prrc1 Protein PRRC1, Danio rerio [Q5XJA3]

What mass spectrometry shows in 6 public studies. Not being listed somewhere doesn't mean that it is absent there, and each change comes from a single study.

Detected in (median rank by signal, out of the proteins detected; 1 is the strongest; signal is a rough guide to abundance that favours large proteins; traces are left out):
  liver [rank 1000 of 5200 (1 study)]
  larval trunk [rank 2200 of 5700 (1 study)]
  embryo [rank 2900 of 5700 (2 studies, 2200 to 3600)]
  sperm [rank 3000 of 4700 (1 study)]
  atrium [rank 3700 of 5300 (1 study)]